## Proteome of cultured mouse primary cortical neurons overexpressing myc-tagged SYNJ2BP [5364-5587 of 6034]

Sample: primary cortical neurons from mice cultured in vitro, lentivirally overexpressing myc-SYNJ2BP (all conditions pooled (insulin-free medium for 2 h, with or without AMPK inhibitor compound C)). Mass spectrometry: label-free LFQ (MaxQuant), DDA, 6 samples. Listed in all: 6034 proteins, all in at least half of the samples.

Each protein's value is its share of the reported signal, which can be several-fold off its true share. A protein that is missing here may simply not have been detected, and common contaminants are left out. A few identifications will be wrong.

Galnt17 (Polypeptide N-acetylgalactosaminyltransferase 17): 11 ppm; Enc1 (Ectoderm-neural cortex protein 1): 11 ppm; Lrrc8c (Volume-regulated anion channel subunit LRRC8C): 11 ppm, found in 5 of 6; Camkk1 (Calcium/calmodulin-dependent protein kinase kinase 1): 11 ppm; Mmtag2 (Multiple myeloma tumor-associated protein 2 homolog): 11 ppm, found in 5 of 6; Ublcp1 (Ubiquitin-like domain-containing CTD phosphatase 1): 11 ppm; Rnaset2b/Rnaset2a (Ribonuclease T2-B): 11 ppm, found in 5 of 6; Med27 (Mediator of RNA polymerase II transcription subunit 27): 11 ppm, found in 5 of 6; Med18 (Mediator of RNA polymerase II transcription subunit 18): 11 ppm, found in 5 of 6; Toe1 (Target of EGR1 protein 1): 11 ppm, found in 5 of 6; Dennd5b/Dennd5a (DENN domain-containing protein 5B): 11 ppm; Gmip (GEM-interacting protein): 11 ppm, found in 4 of 6; Q8VE95 (UPF0598 protein C8orf82 homolog): 11 ppm, found in 3 of 6; Lipe (Hormone-sensitive lipase): 11 ppm; Mrtfa (Myocardin-related transcription factor A): 11 ppm, found in 5 of 6; Ccnl1 (Cyclin-L1): 11 ppm, found in 4 of 6; Ssna1 (Microtubule nucleation factor SSNA1): 11 ppm; Lrch1 (Leucine-rich repeat and calponin homology domain-containing protein 1): 11 ppm; Rbm19 (Probable RNA-binding protein 19): 10 ppm; Magi3 (Membrane-associated guanylate kinase, WW and PDZ domain-containing protein 3): 10 ppm; Skic3 (Superkiller complex protein 3): 10 ppm; Gprin2 (G protein regulated inducer of neurite outgrowth 2): 10 ppm, found in 5 of 6; Stk32c (Serine/threonine-protein kinase 32C): 10 ppm, found in 5 of 6; Cmpk2 (UMP-CMP kinase 2, mitochondrial): 10 ppm; Sh2d3c (SH2 domain-containing protein 3C): 10 ppm, found in 5 of 6; Oscp1 (Protein OSCP1): 10 ppm; Gemin4 (Gem (Nuclear organelle) associated protein 4): 10 ppm; Ttc28 (Tetratricopeptide repeat protein 28): 10 ppm.
Gfer (FAD-linked sulfhydryl oxidase ALR): 10 ppm, found in 3 of 6; Bet1 (BET1 homolog): 10 ppm, found in 3 of 6; Ppp2r2c (Serine/threonine-protein phosphatase 2A 55 kDa regulatory subunit B gamma isoform): 10 ppm; Haghl (Hydroxyacylglutathione hydrolase-like protein): 10 ppm; Myo1c (Unconventional myosin-Ic): 10 ppm; Tor1aip2 (Torsin-1A-interacting protein 2): 10 ppm, found in 5 of 6; Cbx6 (Chromobox protein homolog 6): 10 ppm, found in 3 of 6; Fgf13 (Fibroblast growth factor 13): 10 ppm, found in 4 of 6; Heatr3 (HEAT repeat-containing protein 3): 10 ppm; Mllt1 (Btk-PH-domain binding protein): 10 ppm, found in 5 of 6; Tasor2 (Protein TASOR 2): 10 ppm; Paat (ATPase PAAT): 10 ppm, found in 5 of 6; Foxred2 (FAD-dependent oxidoreductase domain-containing protein 2): 10 ppm, found in 4 of 6; Pla2g7 (Platelet-activating factor acetylhydrolase): 10 ppm, found in 3 of 6; Mon1b (Vacuolar fusion protein MON1 homolog B): 10 ppm, found in 5 of 6; Ngdn (Neuroguidin): 10 ppm, found in 4 of 6; Zfp644 (Zinc finger protein 644): 10 ppm; Tmem237 (Transmembrane protein 237): 10 ppm, found in 5 of 6; Bod1l (Biorientation of chromosomes in cell division protein 1-like 1): 10 ppm; Plch2 (1-phosphatidylinositol 4,5-bisphosphate phosphodiesterase eta-2): 10 ppm, found in 5 of 6; Nlgn4l (Neuroligin 4-like): 10 ppm, found in 5 of 6; Gpam (Glycerol-3-phosphate acyltransferase 1, mitochondrial): 10 ppm; Desi1 (Desumoylating isopeptidase 1): 10 ppm; Tbc1d9b (TBC1 domain family member 9B): 10 ppm; Ugcg (Ceramide glucosyltransferase): 10 ppm, found in 4 of 6; Brinp2 (BMP/retinoic acid-inducible neural-specific protein 2): 10 ppm; Pus7 (Pseudouridylate synthase 7 homolog): 10 ppm, found in 5 of 6; Specc1 (Cytospin-B): 10 ppm, found in 5 of 6.
Ccdc9 (Coiled-coil domain-containing protein 9): 10 ppm; Gtf2b (Transcription initiation factor IIB): 10 ppm; Dhrs7 (Dehydrogenase/reductase SDR family member 7): 10 ppm, found in 5 of 6; Slc38a10 (Solute carrier family 38 member 10): 10 ppm, found in 5 of 6; Zfp871 (Zinc finger protein 871): 10 ppm; Txndc11 (Thioredoxin domain-containing protein 11): 10 ppm; Bhmt (Betaine--homocysteine S-methyltransferase 1): 10 ppm, found in 3 of 6; Tusc2 (Tumor suppressor candidate 2): 10 ppm; Tmtc4 (Protein O-mannosyl-transferase TMTC4): 10 ppm, found in 4 of 6; Abca1 (Phospholipid-transporting ATPase ABCA1): 10 ppm; Ddx20 (Probable ATP-dependent RNA helicase DDX20): 10 ppm; Tbc1d22b (TBC1 domain family, member 22B): 10 ppm; Max (Protein max): 10 ppm, found in 5 of 6; Ube2f (NEDD8-conjugating enzyme UBE2F): 10 ppm, found in 5 of 6; Nelfe (Negative elongation factor E): 10 ppm, found in 4 of 6; Pcdhga11 (Protocadherin gamma A11): 10 ppm, found in 5 of 6; Akap10 (A-kinase anchor protein 10, mitochondrial): 10 ppm; Sord (Sorbitol dehydrogenase): 10 ppm, found in 5 of 6; Fbxo42 (F-box only protein 42): 10 ppm, found in 5 of 6; Ndufaf6 (NADH dehydrogenase (ubiquinone) complex I, assembly factor 6): 9.9 ppm; Cpt1c (Palmitoyl thioesterase CPT1C): 9.9 ppm; Pgm2 (Phosphopentomutase): 9.9 ppm; Cdc123 (Translation initiation factor eIF2 assembly protein): 9.9 ppm; Kif3c (Kinesin-like protein KIF3C): 9.9 ppm, found in 3 of 6; Ctsc (Dipeptidyl peptidase 1): 9.9 ppm; Lrp11 (Low-density lipoprotein receptor-related protein 11): 9.9 ppm, found in 4 of 6; Ipo13 (Importin-13): 9.9 ppm, found in 4 of 6; Gpc6 (Glypican-6): 9.9 ppm, found in 5 of 6.
Tle5 (TLE family member 5): 9.8 ppm, found in 4 of 6; Dpy19l3 (Protein C-mannosyl-transferase DPY19L3): 9.8 ppm, found in 5 of 6; Carmil2 (Capping protein, Arp2/3 and myosin-I linker protein 2): 9.8 ppm, found in 5 of 6; R3hcc1 (R3H and coiled-coil domain-containing protein 1): 9.8 ppm; Ltn1 (E3 ubiquitin-protein ligase listerin): 9.8 ppm; Smcr8 (Guanine nucleotide exchange protein SMCR8): 9.8 ppm; Gria3 (Glutamate receptor): 9.8 ppm; Nudt16 (U8 snoRNA-decapping enzyme): 9.8 ppm; Fhip2b (FHF complex subunit HOOK-interacting protein 2B): 9.7 ppm, found in 5 of 6; Adcy1 (Adenylate cyclase type 1): 9.7 ppm; Fgfr1 (Fibroblast growth factor receptor 1): 9.7 ppm, found in 5 of 6; Cul9 (Cullin-9): 9.7 ppm; Tbc1d25 (TBC1 domain family member 25): 9.7 ppm; Ralgapa2 (Ral GTPase-activating protein subunit alpha-2): 9.7 ppm, found in 4 of 6; Dhx8 (ATP-dependent RNA helicase DHX8): 9.6 ppm; Wdtc1 (WD and tetratricopeptide repeats protein 1): 9.6 ppm, found in 5 of 6; Pdzd4 (PDZ domain-containing protein 4): 9.6 ppm; Bfar (Bifunctional apoptosis regulator): 9.6 ppm; Lpcat4 (Lysophospholipid acyltransferase LPCAT4): 9.6 ppm; Gtf2h2 (General transcription factor IIH subunit 2): 9.6 ppm; Trmt6 (tRNA (adenine(58)-N(1))-methyltransferase non-catalytic subunit TRM6): 9.5 ppm, found in 5 of 6; Soat1 (Sterol O-acyltransferase 1): 9.5 ppm, found in 4 of 6; Cdk7 (Cyclin-dependent kinase 7): 9.5 ppm, found in 5 of 6; Tp53rkb (EKC/KEOPS complex subunit Tp53rkb): 9.5 ppm, found in 4 of 6; Tmem231 (Transmembrane protein 231): 9.5 ppm, found in 5 of 6; Snip1 (Smad nuclear-interacting protein 1): 9.5 ppm, found in 5 of 6; Exd2 (Exonuclease 3'-5' domain-containing protein 2): 9.5 ppm; Tmem41a (Transmembrane protein 41A): 9.5 ppm, found in 4 of 6.
Med25 (Mediator of RNA polymerase II transcription subunit 25): 9.5 ppm, found in 4 of 6; St6gal2 (Beta-galactoside alpha-2,6-sialyltransferase 2): 9.5 ppm, found in 5 of 6; Tmem121b (Transmembrane protein 121B): 9.5 ppm; Tor1b (Torsin-1B): 9.5 ppm; Rcn3 (Reticulocalbin-3): 9.4 ppm; Gtf2e2 (General transcription factor IIE subunit 2): 9.4 ppm; Actr6 (Actin-related protein 6): 9.4 ppm, found in 4 of 6; Spats2l (SPATS2-like protein): 9.4 ppm, found in 5 of 6; Plod1 (Procollagen-lysine,2-oxoglutarate 5-dioxygenase 1): 9.4 ppm, found in 5 of 6; Cert1 (Ceramide transfer protein): 9.4 ppm, found in 5 of 6; Plec (Plectin): 9.4 ppm, found in 4 of 6; Zfp57 (Zinc finger protein 57): 9.4 ppm; Dipk1a (Divergent protein kinase domain 1A): 9.4 ppm; Taf5 (Transcription initiation factor TFIID subunit 5): 9.4 ppm, found in 5 of 6; Sidt2 (SID1 transmembrane family member 2): 9.4 ppm; Selenon (Selenoprotein N): 9.3 ppm, found in 4 of 6; Celf5 (CUGBP, Elav-like family member 5): 9.3 ppm, found in 3 of 6; Hcn3 (Potassium/sodium hyperpolarization-activated cyclic nucleotide-gated channel 3): 9.3 ppm, found in 5 of 6; Cnih1 (Protein cornichon homolog 1): 9.3 ppm, found in 4 of 6; Msantd2 (Myb/SANT-like DNA-binding domain-containing protein 2): 9.3 ppm, found in 4 of 6; Znf629 (Zinc finger protein 629): 9.3 ppm, found in 4 of 6; Zfta (Zinc finger translocation-associated protein): 9.3 ppm, found in 5 of 6; Cdkn2aipnl (CDKN2AIP N-terminal-like protein): 9.2 ppm, found in 5 of 6; Cntnap3 (Contactin associated protein-like 3): 9.2 ppm; Rpp25l (Ribonuclease P protein subunit p25-like protein): 9.2 ppm; Fbxo22 (F-box only protein 22): 9.2 ppm, found in 4 of 6; Endog (Endonuclease G, mitochondrial): 9.2 ppm; Slco3a1 (Solute carrier organic anion transporter family member 3A1): 9.2 ppm, found in 3 of 6.
Taf12 (Transcription initiation factor TFIID subunit 12): 9.2 ppm; Manea (Glycoprotein endo-alpha-1,2-mannosidase): 9.2 ppm; Med30 (Mediator of RNA polymerase II transcription subunit 30): 9.2 ppm; Hemk2 (Methyltransferase HEMK2): 9.2 ppm; Kyat3 (Kynurenine--oxoglutarate transaminase 3): 9.2 ppm; Rnf31 (E3 ubiquitin-protein ligase RNF31): 9.1 ppm, found in 4 of 6; Pcbd2 (Pterin-4-alpha-carbinolamine dehydratase 2): 9.1 ppm, found in 5 of 6; Dgcr8 (Microprocessor complex subunit DGCR8): 9.1 ppm, found in 4 of 6; Ank1 (Ankyrin-1): 9.1 ppm, found in 4 of 6; Exosc2 (Exosome complex component RRP4): 9.1 ppm; Med8 (Mediator of RNA polymerase II transcription subunit 8): 9.1 ppm; Slitrk4 (SLIT and NTRK-like protein 4): 9.1 ppm; Abca5 (Cholesterol transporter ABCA5): 9.1 ppm, found in 5 of 6; Zfyve9 (Zinc finger FYVE domain-containing protein): 9 ppm, found in 5 of 6; Rbck1 (RanBP-type and C3HC4-type zinc finger-containing protein 1): 9 ppm; Cenpc (Centromere protein C): 9 ppm; Tbk1 (Serine/threonine-protein kinase TBK1): 9 ppm, found in 4 of 6; Ica1l (Islet cell autoantigen 1-like protein): 9 ppm; Erap1 (Endoplasmic reticulum aminopeptidase 1): 9 ppm; Xpo4 (Exportin-4): 9 ppm; Phyhip (Phytanoyl-CoA hydroxylase-interacting protein): 9 ppm, found in 4 of 6; Znf668 (Zinc finger protein 668): 9 ppm; Inpp5k (Inositol polyphosphate 5-phosphatase K): 9 ppm; Rpusd4 (Pseudouridylate synthase RPUSD4, mitochondrial): 9 ppm, found in 5 of 6; Chn2 (Chimaerin): 9 ppm; Ccm2 (Cerebral cavernous malformations protein 2 homolog): 9 ppm; Hcn1 (Potassium/sodium hyperpolarization-activated cyclic nucleotide-gated channel 1): 8.9 ppm, found in 4 of 6; Insr (Insulin receptor): 8.9 ppm, found in 4 of 6.
Tmem260 (Protein O-mannosyl-transferase TMEM260): 8.9 ppm, found in 5 of 6; Gss (Glutathione synthetase): 8.9 ppm, found in 5 of 6; Pex10 (Peroxisome biogenesis factor 10): 8.9 ppm, found in 5 of 6; Plcd1 (1-phosphatidylinositol 4,5-bisphosphate phosphodiesterase delta-1): 8.9 ppm, found in 5 of 6; Abl1 (Tyrosine-protein kinase ABL1): 8.8 ppm, found in 5 of 6; Actb (Actin, cytoplasmic 1): 8.8 ppm, found in 4 of 6; Syt3 (Synaptotagmin-3): 8.8 ppm, found in 4 of 6; Znf622 (Cytoplasmic 60S subunit biogenesis factor ZNF622): 8.8 ppm, found in 5 of 6; Unc45a (Protein unc-45 homolog A): 8.8 ppm; Acy1 (Aminoacylase-1): 8.8 ppm; Supt7l (STAGA complex 65 subunit gamma): 8.8 ppm, found in 5 of 6; Coro2a (Coronin-2A): 8.8 ppm, found in 5 of 6; Epb41l4a (Band 4.1-like protein 4A): 8.8 ppm, found in 5 of 6; Ccdc92 (Coiled-coil domain-containing protein 92): 8.8 ppm; Cxxc1 (CXXC-type zinc finger protein 1): 8.8 ppm, found in 5 of 6; Slc43a2 (Large neutral amino acids transporter small subunit 4): 8.8 ppm, found in 5 of 6; Syt6 (Synaptotagmin-6): 8.8 ppm; Zkscan1 (Zinc finger protein with KRAB and SCAN domains 1): 8.8 ppm, found in 5 of 6; Rrp1b (Ribosomal RNA processing protein 1 homolog B): 8.7 ppm, found in 4 of 6; Atp6v0a2 (V-type proton ATPase 116 kDa subunit a 2): 8.7 ppm, found in 4 of 6; Malsu1 (Mitochondrial assembly of ribosomal large subunit protein 1): 8.7 ppm; Unc119b (Protein unc-119 homolog B): 8.7 ppm, found in 4 of 6; Pus1 (Pseudouridylate synthase 1 homolog): 8.7 ppm; Rrm2 (Ribonucleoside-diphosphate reductase subunit M2): 8.7 ppm, found in 5 of 6; Rgs3 (Regulator of G-protein signaling 3): 8.7 ppm; Rlf (Rearranged L-myc fusion sequence): 8.7 ppm; Epc1 (Enhancer of polycomb homolog 1): 8.7 ppm, found in 5 of 6; Kdm4a (Lysine-specific demethylase 4A): 8.6 ppm.
Ptprn2 (Receptor-type tyrosine-protein phosphatase N2): 8.6 ppm; Nsmce1 (Non-structural maintenance of chromosomes element 1 homolog): 8.6 ppm, found in 5 of 6; Polr1g (DNA-directed RNA polymerase I subunit RPA34): 8.6 ppm, found in 4 of 6; Rrp8 (Ribosomal RNA-processing protein 8): 8.6 ppm, found in 4 of 6; Rims4 (Regulating synaptic membrane exocytosis protein 4): 8.6 ppm; Cds1 (Phosphatidate cytidylyltransferase 1): 8.6 ppm, found in 5 of 6; Man2c1 (Alpha-mannosidase 2C1): 8.6 ppm; Gltp (Glycolipid transfer protein): 8.6 ppm; Samd8 (Sphingomyelin synthase-related protein 1): 8.5 ppm, found in 3 of 6; Nxn (Nucleoredoxin): 8.5 ppm; Ralgps2 (Ras-specific guanine nucleotide-releasing factor RalGPS2): 8.5 ppm, found in 5 of 6; Ubap1 (Ubiquitin-associated protein 1): 8.5 ppm, found in 4 of 6; Gmpr (GMP reductase 1): 8.5 ppm, found in 3 of 6; Dcun1d2 (DCN1-like protein 2): 8.5 ppm, found in 5 of 6; Ext1 (Exostosin-1): 8.5 ppm; Pik3cb (Phosphatidylinositol 4,5-bisphosphate 3-kinase catalytic subunit beta isoform): 8.4 ppm; Suco (SUN domain-containing ossification factor): 8.4 ppm, found in 5 of 6; Myo9a (Unconventional myosin-IXa): 8.4 ppm; Arhgap12 (Rho GTPase-activating protein 12): 8.4 ppm, found in 4 of 6; Dync2i2 (Cytoplasmic dynein 2 intermediate chain 2): 8.4 ppm, found in 3 of 6; Lipa (Lysosomal acid lipase/cholesteryl ester hydrolase): 8.4 ppm, found in 4 of 6; Q91WE4 (UPF0729 protein C18orf32 homolog): 8.4 ppm; Znf706 (Zinc finger protein 706): 8.4 ppm, found in 4 of 6; Tnks (Poly [ADP-ribose] polymerase tankyrase-1): 8.4 ppm, found in 5 of 6; Mink1 (Misshapen-like kinase 1): 8.4 ppm; Ablim3 (Actin-binding LIM protein 3): 8.4 ppm, found in 5 of 6; Slc12a4 (Solute carrier family 12 member 4): 8.4 ppm; Taf6l (TAF6-like RNA polymerase II p300/CBP-associated factor-associated factor 65 kDa subunit 6L): 8.4 ppm.